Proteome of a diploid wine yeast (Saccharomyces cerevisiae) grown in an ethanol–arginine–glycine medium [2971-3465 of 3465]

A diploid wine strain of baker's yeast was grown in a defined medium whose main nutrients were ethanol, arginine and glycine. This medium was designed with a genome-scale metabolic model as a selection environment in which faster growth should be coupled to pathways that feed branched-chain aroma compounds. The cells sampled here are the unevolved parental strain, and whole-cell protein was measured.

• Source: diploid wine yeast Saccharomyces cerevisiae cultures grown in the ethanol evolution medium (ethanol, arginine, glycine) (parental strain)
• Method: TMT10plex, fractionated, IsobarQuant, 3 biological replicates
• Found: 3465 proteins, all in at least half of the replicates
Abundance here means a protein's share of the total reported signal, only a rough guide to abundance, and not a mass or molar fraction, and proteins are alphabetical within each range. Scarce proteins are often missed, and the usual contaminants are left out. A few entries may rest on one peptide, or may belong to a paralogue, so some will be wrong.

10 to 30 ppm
AFI1; AGP1; ALG11; ALG2; ALR1; AME1; APN2; ASP1; ATG17; ATG18; ATG32; ATP14; ATP6; AVT7; BBP1; BCH2; BET2; BET4; BIO3; BIR1; BOP2; BRE4; BTS1; BUL2.
CAC2; CAF130; CAN1; CAP2; CAT5; CCM1; CEG1; CEM1; CEP3; CHO1; CHS3; CIN4; CKS1; COX16; COX18; CSA1; CSR2; CTF4; CTF8; CTK1; CWC2; DGR2; DIP5; DOP1.
DOT1; DRN1; DSS4; DYN2; EAF5; EBS1; ECM22; ECM30; EDC2; ELM1; EMA19; EMP70; ENV11; ERP2; ERP5; ERV2; ERV41; ESC2; FCY2; FIS1; FLC1; FMP25; FOL3; FRT1.
FSH1; FUS2; GEM1; GLE2; GPB1; GPI16; GSP2; GUP1; GYP1; HAL1; HEM3; HFI1; HIT1; HPA2; HRD1; HSH155; HXT8; ICE2; ILV6; INP2; IRC11; KAR3; KCC4; KTR6.
LAG2; LCL2; LDO16; LIF1; LOS1; LRE1; LSB1; LSB6; LSM2; LSM6; LST8; MAC1; MAK11; MAK3; MDM31; MDY2; MED7; MEP2; MIF2; MIM1; MIP1; MNN11; MOH1; MON1.
MRF1; MRM2; MRPL15; MRPS18; MSH1; MSI1; MSM1; MSN4; MSR1; MSS1; MTR3; MUD1; MYO4; NAN1; NAT5; NEO1; NKP2; NNF2; NPP1; NPY1; NRG1; NSE5; NSI1; NTO1.
OCA1; ORC1; ORT1; OST2; PAM17; PAM18; PAP1; PBA1; PER1; PET100; PET112; PET122; PET130; PET309; PEX22; PFY1; PGD1; PGM1; PHO5; PIC2; PIN2; PIS1; PMS1; POM34.
POP5; PRP16; PSE1; PSF1; PTM1; PXR1; QCR8; QDR3; RAD54; RAM2; RAX1; RCR2; RDS2; RDS3; RGD3; RGM1; RGR1; RHO3; RHO4; RIB1; RIC1; RIF1; RIM11; RIO1.
RIO2; RLF2; ROM2; RPB7; RPB8; RPB9; RPC10; RPC19; RPF2; RPL17A; RPN10; RRB1; RRG9; RRN9; RTC4; RTC5; RTT107; SAS3; SCD5; SCJ1; SDH8; SEA4; SEC61; SED1.
SER2; SFT1; SHG1; SIP4; SIT4; SKG1; SKI6; SKI7; SLM2; SLN1; SLX9; SNF4; SNQ2; SNT309; SOK2; SOL4; SPG1; SPS100; SPT3; SRY1; SSB2; SUE1; SWP82; TDA2.
TLG1; TMN3; TOA2; TOF2; TOP3; TOR2; TPK3; TRI1; TRK1; TUS1; UBX2; ULA1; ULS1; UME1; URA10; VCX1; VMA6; VMS1; VPS15; VPS62; VPS8; VRG4; WAR1; WSC4.
XRS2; YAF9; YBR085C-A; YBR137W; YBR285W; YDL129W; YDL199C; YDR131C; YDR286C; YDR444W; YEN1; YFH7; YGR017W; YHC1; YIL161W; YJL055W; YJL144W; YJR142W; YLR149C; YLR363W-A; YML108W; YMR295C; YND1; YNG2.
YNL011C; YNL035C; YNL320W; YNR040W; YOS1; YPL071C; ZAP1.

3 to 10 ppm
ADA2; ADD66; ADF1; ALG5; ALY1; APT2; ARE1; ARF3; ASK10; ATG36; ATO3; BAP2; BCD1; BLI1; BPH1; BUD23; CHL1; COG4; COX3; CPD1; CPR2; CRM2.
CRT10; CSC1; CSE1; CST26; CTM1; CTO1; CWC27; DNF2; DSN1; EOS1; ERV14; ETP1; FKH1; FKH2; FKS3; GAL3; GCD10; GCR2; GDA1; GNA1; GPI10; GPI13.
GPI17; GPX1; GRX5; GSP1; GZF3; HAP4; HAP5; HSL1; IAH1; IKI1; INP1; IPI3; JSN1; KAP114; KIN82; LAM1; LAM6; LCB1; LEU3; LPX1; LRG1; LSM12.
LYP1; MBB1; MED11; MED4; MEH1; MET30; MIG1; MMR1; MMS1; MPH1; MPO1; MPS2; MSS18; MSS2; MTR10; MUP1; NBP2; NNT1; NSE1; NTA1; NUP85; NUR1.
OCA5; OCA6; ORM2; PAN2; PCD1; PCL6; PDP3; PDR5; PET8; PEX10; PEX3; PEX31; PEX5; PGC1; PIB1; POL31; POP1; POP8; PRM4; PSO2; PSY2; PTH1.
PTR3; PWP2; RCM1; RCR1; RDL1; RER1; RER2; RMD5; RMR1; RMT2; RNH1; RPL33A; RPL33B; RPN12; RPS9A; RRP46; RRT5; RTT101; SAN1; SCM3; SCW11; SEC66.
SNO1; SOG2; SPC19; SPC3; SPC97; SPC98; SPE4; SPH1; SPT10; SRL2; SSL1; SUL1; SVF1; SWP1; TCD1; TGL2; TGL5; TIM12; TIS11; TRS130; TUL1; TVP23.
TY2A-GR1; UBP16; UTH1; UTP30; VID22; VLD1; YBR096W; YBR197C; YCR051W; YCT1; YDR262W; YDR338C; YDR476C; YDR541C; YER158C; YGK1; YGR016W; YGR067C; YJR098C; YKL133C; YMR160W; YMR253C.
YNR068C; YOL107W; YOR111W; YPS1; YPS7; YPT10; ZRT1.

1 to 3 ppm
COT1; CSM3; DAT1; MDM32; PEX12; PKP1; RHB1; RNQ1; RPP1.
SAS4; TDA10; TVP15; UPC2; YHR202W; YIF1; YMR087W; YPT53.